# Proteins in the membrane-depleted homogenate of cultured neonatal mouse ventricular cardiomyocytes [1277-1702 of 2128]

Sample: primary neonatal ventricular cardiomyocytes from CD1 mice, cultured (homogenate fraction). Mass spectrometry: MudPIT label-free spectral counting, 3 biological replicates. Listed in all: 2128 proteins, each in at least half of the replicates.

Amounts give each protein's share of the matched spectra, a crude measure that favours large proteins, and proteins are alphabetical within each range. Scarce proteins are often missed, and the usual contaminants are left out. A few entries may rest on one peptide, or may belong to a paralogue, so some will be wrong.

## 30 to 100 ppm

| gene name | name |
| --- | --- |
| Abi1 | Abl interactor 1 |
| Ablim1 | Actin-binding LIM protein 1 |
| Acaca | Acetyl-CoA carboxylase 1 |
| Acads | Short-chain specific acyl-CoA dehydrogenase, mitochondrial |
| Acadsb | Short/branched chain specific acyl-CoA dehydrogenase, mitochondrial |
| Acat1 | Acetyl-CoA acetyltransferase, mitochondrial |
| Acot1 | Acyl-coenzyme A thioesterase 1 |
| Acot11 | Acyl-coenzyme A thioesterase 11 |
| Acyp1 | Acylphosphatase-1 |
| Ada | Adenosine deaminase |
| Adi1 | Acireductone dioxygenase |
| Ado | 2-aminoethanethiol dioxygenase |
| Adrm1 | Proteasomal ubiquitin receptor ADRM1 |
| Adss2 | Adenylosuccinate synthetase isozyme 2 |
| Afap1 | Actin filament-associated protein 1 |
| Agfg1 | Arf-GAP domain and FG repeat-containing protein 1 |
| Ago3 | Protein argonaute-3 |
| Aifm1 | Apoptosis-inducing factor 1, mitochondrial |
| Aip | AH receptor-interacting protein |
| Akt2 | RAC-beta serine/threonine-protein kinase |
| Aldh1a2 | Retinal dehydrogenase 2 |
| Aldh2 | Aldehyde dehydrogenase, mitochondrial |
| Anapc7 | Anaphase-promoting complex subunit 7 |
| Ankrd28 | Serine/threonine-protein phosphatase 6 regulatory ankyrin repeat subunit A |
| Ankrd52 | Serine/threonine-protein phosphatase 6 regulatory ankyrin repeat subunit C |
| Ankzf1 | tRNA endonuclease ANKZF1 |
| Anxa8 | Annexin A8 |
| Ap1m1 | AP-1 complex subunit mu-1 |
| Ap3m1 | AP-3 complex subunit mu-1 |
| Arfgap2 | ADP-ribosylation factor GTPase-activating protein 2 |
| Arhgap35 | Rho GTPase-activating protein 35 |
| Arhgef1 | Rho guanine nucleotide exchange factor 1 |
| Arhgef6 | Rho guanine nucleotide exchange factor 6 |
| Arl2 | ADP-ribosylation factor-like protein 2 |
| Arl3 | ADP-ribosylation factor-like protein 3 |
| Arpc5l | Actin-related protein 2/3 complex subunit 5-like protein |
| Arpp19 | cAMP-regulated phosphoprotein 19 |
| Arrb1 | Beta-arrestin-1 |
| As3mt | Arsenite methyltransferase |
| Aspscr1 | Tether containing UBX domain for GLUT4 |
| Atg7 | Ubiquitin-like modifier-activating enzyme ATG7 |
| Atl3 | Atlastin-3 |
| Atp5me | ATP synthase F(0) complex subunit e, mitochondrial |
| Atp5mf | ATP synthase F(0) complex subunit f, mitochondrial |
| Atp5mg | ATP synthase F(0) complex subunit g, mitochondrial |
| Atp5pb | ATP synthase peripheral stalk subunit b, mitochondrial |
| Atp6v0a1 | V-type proton ATPase 116 kDa subunit a 1 |
| Atp6v0d1 | V-type proton ATPase subunit d 1 |
| Atp6v1c1 | V-type proton ATPase subunit C 1 |
| Atp6v1d | V-type proton ATPase subunit D |
| Atp6v1g1 | V-type proton ATPase subunit G 1 |
| Atxn2 | Ataxin-2 |
| Babam2 | BRISC and BRCA1-A complex member 2 |
| Bag2 | BAG family molecular chaperone regulator 2 |
| Bcar1 | Breast cancer anti-estrogen resistance protein 1 |
| Bcat2 | Branched-chain-amino-acid aminotransferase, mitochondrial |
| Bola1 | BolA-like protein 1 |
| Bpgm | Bisphosphoglycerate mutase |
| Brcc3 | Lys-63-specific deubiquitinase BRCC36 |
| Btf3l4 | Transcription factor BTF3 homolog 4 |
| Bzw1 | eIF5-mimic protein 2 |
| Ca2 | Carbonic anhydrase 2 |
| Casp6 | Caspase-6 |
| Cavin3 | Caveolae-associated protein 3 |
| Ccdc22 | Coiled-coil domain-containing protein 22 |
| Ccn2 | CCN family member 2 |
| Cdc42bpb | Serine/threonine-protein kinase MRCK beta |
| Cdk5 | Cyclin-dependent kinase 5 |
| Cdv3 | Protein CDV3 |
| Celf2 | CUGBP Elav-like family member 2 |
| Cep170 | Centrosomal protein of 170 kDa |
| Chmp3 | Charged multivesicular body protein 3 |
| Chmp4b | Charged multivesicular body protein 4b |
| Chmp7 | Charged multivesicular body protein 7 |
| Ciao3 | Cytosolic iron-sulfur assembly component 3 |
| Cisd1 | CDGSH iron-sulfur domain-containing protein 1 |
| Ckap5 | Cytoskeleton-associated protein 5 |
| Clasp1 | CLIP-associating protein 1 |
| Clic5 | Chloride intracellular channel protein 5 |
| Clip2 | CAP-Gly domain-containing linker protein 2 |
| Cog2 | Conserved oligomeric Golgi complex subunit 2 |
| Col15a1 | Collagen alpha-1(XV) chain |
| Col4a2 | Collagen alpha-2(IV) chain |
| Commd2 | COMM domain-containing protein 2 |
| Commd3 | COMM domain-containing protein 3 |
| Copz1 | Coatomer subunit zeta-1 |
| Coro7 | Coronin-7 |
| Cox6b1 | Cytochrome c oxidase subunit 6B1 |
| Cpne2 | Copine-2 |
| Crip1 | Cysteine-rich protein 1 |
| Crtap | Cartilage-associated protein |
| Cryzl1 | Quinone oxidoreductase-like protein 1 |
| Csnk1a1 | Casein kinase I isoform alpha |
| Ctbp1 | C-terminal-binding protein 1 |
| Ctnnb1 | Catenin beta-1 |
| Cul4b | Cullin-4B |
| Cul7 | Cullin-7 |
| Cyb5a | Cytochrome b5 |
| Cyc1 | Cytochrome c1, heme protein, mitochondrial |
| Cyrib | CYFIP-related Rac1 interactor B |
| Dazap1 | DAZ-associated protein 1 |
| Dcxr | L-xylulose reductase |
| Ddost | Dolichyl-diphosphooligosaccharide--protein glycosyltransferase 48 kDa subunit |
| Decr1 | 2,4-dienoyl-CoA reductase [(3E)-enoyl-CoA-producing], mitochondrial |
| Dgkz | Diacylglycerol kinase zeta |
| Dhdh | Trans-1,2-dihydrobenzene-1,2-diol dehydrogenase |
| Dlat | Dihydrolipoyllysine-residue acetyltransferase component of pyruvate dehydrogenase complex, mitochondrial |
| Dlgap4 | Disks large-associated protein 4 |
| Dlst | Dihydrolipoyllysine-residue succinyltransferase component of 2-oxoglutarate dehydrogenase complex, mitochondrial |
| Dnajb1 | DnaJ homolog subfamily B member 1 |
| Dynlt1 | Dynein light chain Tctex-type 1 |
| Echs1 | Enoyl-CoA hydratase, mitochondrial |
| Eea1 | Early endosome antigen 1 |
| Eif2b2 | Translation initiation factor eIF2B subunit beta |
| Eif3g | Eukaryotic translation initiation factor 3 subunit G |
| Eloa | Elongin-A |
| Elob | Elongin-B |
| Elp1 | Elongator complex protein 1 |
| Elp3 | Elongator complex protein 3 |
| Enpp1 | Ectonucleotide pyrophosphatase/phosphodiesterase family member 1 |
| Ensa | Alpha-endosulfine |
| Epb41l3 | Band 4.1-like protein 3 |
| Ergic1 | Endoplasmic reticulum-Golgi intermediate compartment protein 1 |
| Esyt1 | Extended synaptotagmin-1 |
| Etfdh | Electron transfer flavoprotein-ubiquinone oxidoreductase, mitochondrial |
| Exoc4 | Exocyst complex component 4 |
| Exoc5 | Exocyst complex component 5 |
| Fam114a2 | Protein FAM114A2 |
| Fam91a1 | Protein FAM91A1 |
| Fam98b | Protein FAM98B |
| Fbl | rRNA 2'-O-methyltransferase fibrillarin |
| Fbll1 | RNA 2'-O-methyltransferase FBLL1 |
| Fbln2 | Fibulin-2 |
| Fhl3 | Four and a half LIM domains protein 3 |
| Fmr1 | Fragile X messenger ribonucleoprotein 1 |
| Ftl1 | Ferritin light chain 1 |
| Fyco1 | FYVE and coiled-coil domain-containing protein 1 |
| Gaa | Lysosomal alpha-glucosidase |
| Gabarap | Gamma-aminobutyric acid receptor-associated protein |
| Galk2 | N-acetylgalactosamine kinase |
| Gapvd1 | GTPase-activating protein and VPS9 domain-containing protein 1 |
| Gbp2 | Guanylate-binding protein 2 |
| Gfus | GDP-L-fucose synthase |
| Gmfb | Glia maturation factor beta |
| Gne | Bifunctional UDP-N-acetylglucosamine 2-epimerase/N-acetylmannosamine kinase |
| Gnl1 | Guanine nucleotide-binding protein-like 1 |
| Gpd1l | Glycerol-3-phosphate dehydrogenase 1-like protein |
| Gphn | Gephyrin |
| Gpsm1 | G-protein-signaling modulator 1 |
| Gpx4 | Phospholipid hydroperoxide glutathione peroxidase GPX4 |
| Grn | Progranulin |
| Gsk3a | Glycogen synthase kinase-3 alpha |
| Gsta2 | Glutathione S-transferase A2 |
| Gtpbp1 | GTP-binding protein 1 |
| H1-5 | Histone H1.5 |
| H2ax | Histone H2AX |
| H3c2 | Histone H3.2 |
| Hadh | Hydroxyacyl-coenzyme A dehydrogenase, mitochondrial |
| Hbs1l | HBS1-like protein |
| Hdac6 | Protein deacetylase HDAC6 |
| Hdgfl2 | Hepatoma-derived growth factor-related protein 2 |
| Hdgfl3 | Hepatoma-derived growth factor-related protein 3 |
| Hebp1 | Heme-binding protein 1 |
| Herc4 | Probable E3 ubiquitin-protein ligase HERC4 |
| Hexb | Beta-hexosaminidase subunit beta |
| Hibch | 3-hydroxyisobutyryl-CoA hydrolase, mitochondrial |
| Hif1an | Hypoxia-inducible factor 1-alpha inhibitor |
| Hikeshi | Protein Hikeshi |
| Hmgcs1 | Hydroxymethylglutaryl-CoA synthase, cytoplasmic |
| Hnrnpa1 | Heterogeneous nuclear ribonucleoprotein A1 |
| Hnrnpd | Heterogeneous nuclear ribonucleoprotein D0 |
| Hnrnpll | Heterogeneous nuclear ribonucleoprotein L-like |
| Hnrnpul1 | Heterogeneous nuclear ribonucleoprotein U-like protein 1 |
| Hpcal1 | Hippocalcin-like protein 1 |
| Hs1bp3 | HCLS1-binding protein 3 |
| Hsd17b12 | Very-long-chain 3-oxoacyl-CoA reductase |
| Hsd17b4 | Peroxisomal multifunctional enzyme type 2 |
| Hspb8 | Heat shock protein beta-8 |
| Htt | Huntingtin |
| Igbp1 | Immunoglobulin-binding protein 1 |
| Igf2bp1 | Insulin-like growth factor 2 mRNA-binding protein 1 |
| Ikbkb | Inhibitor of nuclear factor kappa-B kinase subunit beta |
| Ilf2 | Interleukin enhancer-binding factor 2 |
| Ilf3 | Interleukin enhancer-binding factor 3 |
| Irf3 | Interferon regulatory factor 3 |
| Jup | Junction plakoglobin |
| Kif13a | Kinesin-like protein KIF13A |
| Kif1a | Kinesin-like protein KIF1A |
| Kpna2 | Importin subunit alpha-1 |
| Kpna3 | Importin subunit alpha-4 |
| Ktn1 | Kinectin |
| L3hypdh | Trans-L-3-hydroxyproline dehydratase |
| Lactb2 | Endoribonuclease LACTB2 |
| Lamc1 | Laminin subunit gamma-1 |
| Lancl1 | Glutathione S-transferase LANCL1 |
| Larp1 | La-related protein 1 |
| Lgalsl | Galectin-related protein |
| Limch1 | LIM and calponin homology domains-containing protein 1 |
| Lin7c | Protein lin-7 homolog C |
| Lmna | Prelamin-A/C |
| Lrp1 | Prolow-density lipoprotein receptor-related protein 1 |
| Lrrc20 | Leucine-rich repeat-containing protein 20 |
| Lxn | Latexin |
| Man2c1 | Alpha-mannosidase 2C1 |
| Map4k4 | Mitogen-activated protein kinase kinase kinase kinase 4 |
| Map4k5 | Mitogen-activated protein kinase kinase kinase kinase 5 |
| Mark2 | Serine/threonine-protein kinase MARK2 |
| Mettl26 | Methyltransferase-like 26 |
| Mgll | Monoglyceride lipase |
| Mix23 | Protein MIX23 |
| Mms19 | MMS19 nucleotide excision repair protein homolog |
| Mon2 | Protein MON2 homolog |
| Mpp1 | 55 kDa erythrocyte membrane protein |
| Mpst | 3-mercaptopyruvate sulfurtransferase |
| Mrc2 | C-type mannose receptor 2 |
| Mt2 | Metallothionein-2 |
| Mtch2 | Mitochondrial carrier homolog 2 |
| Mtpn | Myotrophin |
| Mycbp2 | E3 ubiquitin-protein ligase MYCBP2 |
| Myo6 | Unconventional myosin-VI |
| Myof | Myoferlin |
| Mypn | Myopalladin |
| Nceh1 | Neutral cholesterol ester hydrolase 1 |
| Ndrg3 | Protein NDRG3 |
| Ndufa6 | NADH dehydrogenase [ubiquinone] 1 alpha subcomplex subunit 6 |
| Ndufa9 | NADH dehydrogenase [ubiquinone] 1 alpha subcomplex subunit 9, mitochondrial |
| Ndufb10 | NADH dehydrogenase [ubiquinone] 1 beta subcomplex subunit 10 |
| Ndufs3 | NADH dehydrogenase [ubiquinone] iron-sulfur protein 3, mitochondrial |
| Nelfb | Negative elongation factor B |
| Ngly1 | Peptide-N(4)-(N-acetyl-beta-glucosaminyl)asparagine amidase |
| Nmt2 | Glycylpeptide N-tetradecanoyltransferase 2 |
| Nsun2 | RNA cytosine C(5)-methyltransferase NSUN2 |
| Nt5c3a | Cytosolic 5'-nucleotidase 3A |
| Nub1 | NEDD8 ultimate buster 1 |
| Nubp1 | Cytosolic Fe-S cluster assembly factor NUBP1 |
| Nudcd2 | NudC domain-containing protein 2 |
| Nudt12 | NAD-capped RNA hydrolase NUDT12 |
| Nudt18 | 8-oxo-dGDP phosphatase NUDT18 |
| Nudt2 | Bis(5'-nucleosyl)-tetraphosphatase [asymmetrical] |
| Nudt3 | Diphosphoinositol polyphosphate phosphohydrolase 1 |
| Nudt9 | ADP-ribose pyrophosphatase, mitochondrial |
| Nup93 | Nuclear pore complex protein Nup93 |
| Oat | Ornithine aminotransferase, mitochondrial |
| Osbpl1a | Oxysterol-binding protein-related protein 1 |
| Osbpl9 | Oxysterol-binding protein-related protein 9 |
| Otud6b | Deubiquitinase OTUD6B |
| Pacsin3 | Protein kinase C and casein kinase II substrate protein 3 |
| Paip1 | Polyadenylate-binding protein-interacting protein 1 |
| Parp1 | Poly [ADP-ribose] polymerase 1 |
| Parvb | Beta-parvin |
| Pcca | Propionyl-CoA carboxylase alpha chain, mitochondrial |
| Pck2 | Phosphoenolpyruvate carboxykinase [GTP], mitochondrial |
| Pcyt2 | Ethanolamine-phosphate cytidylyltransferase |
| Pdcd6 | Programmed cell death protein 6 |
| Pdia5 | Protein disulfide-isomerase A5 |
| Pdlim2 | PDZ and LIM domain protein 2 |
| Peak1 | Inactive tyrosine-protein kinase PEAK1 |
| Pef1 | Peflin |
| Pex5 | Peroxisomal targeting signal 1 receptor |
| Pfdn2 | Prefoldin subunit 2 |
| Pfn2 | Profilin-2 |
| Pgghg | Protein-glucosylgalactosylhydroxylysine glucosidase |
| Phldb1 | Pleckstrin homology-like domain family B member 1 |
| Phyhd1 | Phytanoyl-CoA dioxygenase domain-containing protein 1 |
| Plcg1 | 1-phosphatidylinositol 4,5-bisphosphate phosphodiesterase gamma-1 |
| Plekho2 | Pleckstrin homology domain-containing family O member 2 |
| Plin4 | Perilipin-4 |
| Plod3 | Multifunctional procollagen lysine hydroxylase and glycosyltransferase LH3 |
| Pmm2 | Phosphomannomutase 2 |
| Pofut2 | GDP-fucose protein O-fucosyltransferase 2 |
| Ppfibp1 | Liprin-beta-1 |
| Ppp1r11 | E3 ubiquitin-protein ligase PPP1R11 |
| Ppp1r14c | Protein phosphatase 1 regulatory subunit 14C |
| Ppp4r1 | Serine/threonine-protein phosphatase 4 regulatory subunit 1 |
| Ppp5c | Serine/threonine-protein phosphatase 5 |
| Prkar1b | cAMP-dependent protein kinase type I-beta regulatory subunit |
| Prkcd | Protein kinase C delta type |
| Prkcsh | Glucosidase 2 subunit beta |
| Prkra | Interferon-inducible double-stranded RNA-dependent protein kinase activator A |
| Prpf19 | Pre-mRNA-processing factor 19 |
| Prpsap1 | Phosphoribosyl pyrophosphate synthase-associated protein 1 |
| Psip1 | PC4 and SFRS1-interacting protein |
| Psmb8 | Proteasome subunit beta type-8 |
| Psmd4 | 26S proteasome non-ATPase regulatory subunit 4 |
| Psme4 | Proteasome activator complex subunit 4 |
| Psmf1 | Proteasome inhibitor PI31 subunit |
| Psph | Phosphoserine phosphatase |
| Ptgr3 | Prostaglandin reductase-3 |
| Ptk2 | Focal adhesion kinase 1 |
| Ptp4a2 | Protein tyrosine phosphatase type IVA 2 |
| Ptpn12 | Tyrosine-protein phosphatase non-receptor type 12 |
| Purb | Transcriptional regulator protein Pur-beta |
| Pycard | Apoptosis-associated speck-like protein containing a CARD |
| Pycr3 | Pyrroline-5-carboxylate reductase 3 |
| Q6PIU9 | Uncharacterized protein FLJ45252 homolog |
| R3hcc1 | R3H and coiled-coil domain-containing protein 1 |
| Rab11fip5 | Rab11 family-interacting protein 5 |
| Rab18 | Ras-related protein Rab-18 |
| Rab4b | Ras-related protein Rab-4B |
| Rab5c | Ras-related protein Rab-5C |
| Rab6a | Ras-related protein Rab-6A |
| Rabgap1l | Rab GTPase-activating protein 1-like |
| Rabggta | Geranylgeranyl transferase type-2 subunit alpha |
| Rangap1 | Ran GTPase-activating protein 1 |
| Rap1b | Ras-related protein Rap-1b |
| Rbbp4 | Histone-binding protein RBBP4 |
| Rbm38 | RNA-binding protein 38 |
| Rel | Proto-oncogene c-Rel |
| Relch | RAB11-binding protein RELCH |
| Rexo2 | Oligoribonuclease, mitochondrial |
| Rhog | Rho-related GTP-binding protein RhoG |
| Rilpl1 | RILP-like protein 1 |
| Rin1 | Ras and Rab interactor 1 |
| Ripor1 | Rho family-interacting cell polarization regulator 1 |
| Rnf114 | E3 ubiquitin-protein ligase RNF114 |
| Rnf31 | E3 ubiquitin-protein ligase RNF31 |
| Rnpep | Aminopeptidase B |
| Rpe | Ribulose-phosphate 3-epimerase |
| Rpl34 | Large ribosomal subunit protein eL34 |
| Rpl37a | Large ribosomal subunit protein eL43 |
| Rps26 | Small ribosomal subunit protein eS26 |
| Rps27 | Small ribosomal subunit protein eS27 |
| Rps27l | Small ribosomal subunit protein eS27-like |
| Rps28 | Small ribosomal subunit protein eS28 |
| Rps6ka3 | Ribosomal protein S6 kinase alpha-3 |
| Rraga | Ras-related GTP-binding protein A |
| Rras2 | Ras-related protein R-Ras2 |
| Ruvbl1 | RuvB-like 1 |
| Sacm1l | Phosphatidylinositol-3-phosphatase SAC1 |
| Sae1 | SUMO-activating enzyme subunit 1 |
| Samd4b | Protein Smaug homolog 2 |
| Sbds | Ribosome maturation protein SBDS |
| Scarb2 | Lysosome membrane protein 2 |
| Sccpdh | Saccharopine dehydrogenase-like oxidoreductase |
| Scfd1 | Sec1 family domain-containing protein 1 |
| Scrn1 | Secernin-1 |
| Scyl1 | N-terminal kinase-like protein |
| Sdsl | Serine dehydratase-like |
| Seh1l | Nucleoporin SEH1 |
| Septin4 | Septin-4 |
| Serpina3f | Serine protease inhibitor A3F |
| Serpina3n | Serine protease inhibitor A3N |
| Setd3 | Actin-histidine N-methyltransferase |
| Setd7 | Histone-lysine N-methyltransferase SETD7 |
| Sfpq | Splicing factor, proline- and glutamine-rich |
| Sfrp1 | Secreted frizzled-related protein 1 |
| Sh3bgrl3 | SH3 domain-binding glutamic acid-rich-like protein 3 |
| Sh3glb1 | Endophilin-B1 |
| Shc1 | SHC-transforming protein 1 |
| Shroom3 | Protein Shroom3 |
| Sirt5 | NAD-dependent protein deacylase sirtuin-5, mitochondrial |
| Slc25a12 | Electrogenic aspartate/glutamate antiporter SLC25A12, mitochondrial |
| Smad2 | Mothers against decapentaplegic homolog 2 |
| Smyd2 | N-lysine methyltransferase SMYD2 |
| Smyd5 | Protein-lysine N-trimethyltransferase SMYD5 |
| Snx9 | Sorting nexin-9 |
| Sod2 | Superoxide dismutase [Mn], mitochondrial |
| Spart | Spartin |
| Sptb | Spectrin beta chain, erythrocytic |
| Sqstm1 | Sequestosome-1 |
| Srpk2 | SRSF protein kinase 2 |
| Ssu72 | RNA polymerase II subunit A C-terminal domain phosphatase SSU72 |
| Stambp | STAM-binding protein |
| Stat5b | Signal transducer and activator of transcription 5B |
| Stau1 | Double-stranded RNA-binding protein Staufen homolog 1 |
| Stk38 | Serine/threonine-protein kinase 38 |
| Stk38l | Serine/threonine-protein kinase 38-like |
| Strn | Striatin |
| Strn3 | Striatin-3 |
| Stub1 | E3 ubiquitin-protein ligase CHIP |
| Stxbp1 | Syntaxin-binding protein 1 |
| Stxbp3 | Syntaxin-binding protein 3 |
| Styxl2 | Serine/threonine/tyrosine-interacting-like protein 2 |
| Suclg1 | Succinate--CoA ligase [ADP/GDP-forming] subunit alpha, mitochondrial |
| Sumo2 | Small ubiquitin-related modifier 2 |
| Synpo | Synaptopodin |
| Synpo2 | Synaptopodin-2 |
| Tanc1 | Protein TANC1 |
| Tango2 | Transport and Golgi organization 2 homolog |
| Tardbp | TAR DNA-binding protein 43 |
| Tars3 | Threonine--tRNA ligase 2, cytoplasmic |
| Tax1bp3 | Tax1-binding protein 3 |
| Tbc1d1 | TBC1 domain family member 1 |
| Tbc1d9b | TBC1 domain family member 9B |
| Tbce | Tubulin-specific chaperone E |
| Tcea1 | Transcription elongation factor A protein 1 |
| Tep1 | Telomerase protein component 1 |
| Tm9sf2 | Transmembrane 9 superfamily member 2 |
| Tmed2 | Transmembrane emp24 domain-containing protein 2 |
| Tollip | Toll-interacting protein |
| Tomm34 | Mitochondrial import receptor subunit TOM34 |
| Trappc1 | Trafficking protein particle complex subunit 1 |
| Trim25 | E3 ubiquitin/ISG15 ligase TRIM25 |
| Trim32 | E3 ubiquitin-protein ligase TRIM32 |
| Trim54 | Tripartite motif-containing protein 54 |
| Trip10 | Cdc42-interacting protein 4 |
| Trip6 | Thyroid receptor-interacting protein 6 |
| Tsc22d4 | TSC22 domain family protein 4 |
| Ttc1 | Tetratricopeptide repeat protein 1 |
| Tufm | Elongation factor Tu, mitochondrial |
| Txndc12 | Thioredoxin domain-containing protein 12 |
| Txndc17 | Thioredoxin domain-containing protein 17 |
| Uba2 | SUMO-activating enzyme subunit 2 |
| Ube2i | SUMO-conjugating enzyme UBC9 |
| Ubl4a | Ubiquitin-like protein 4A |
| Ubr2 | E3 ubiquitin-protein ligase UBR2 |
| Ubxn6 | UBX domain-containing protein 6 |
| Uckl1 | Uridine-cytidine kinase-like 1 |
| Ufd1 | Ubiquitin recognition factor in ER-associated degradation protein 1 |
| Ufm1 | Ubiquitin-fold modifier 1 |
| Uqcrq | Cytochrome b-c1 complex subunit 8 |
| Usp24 | Ubiquitin carboxyl-terminal hydrolase 24 |
| Vapb | Vesicle-associated membrane protein-associated protein B |
| Vasp | Vasodilator-stimulated phosphoprotein |
| Vcpip1 | Deubiquitinating protein VCPIP1 |
| Vps13c | Intermembrane lipid transfer protein VPS13C |
| Vps28 | Vacuolar protein sorting-associated protein 28 homolog |
| Vps35l | VPS35 endosomal protein-sorting factor-like |
| Vps37c | Vacuolar protein sorting-associated protein 37C |
| Vps4b | Vacuolar protein sorting-associated protein 4B |
| Washc4 | WASH complex subunit 4 |
| Wdr11 | WD repeat-containing protein 11 |
| Wdr26 | WD repeat-containing protein 26 |
| Wdr82 | WD repeat-containing protein 82 |
| Wwc2 | Protein WWC2 |
| Zng1 | Zinc-regulated GTPase metalloprotein activator 1 |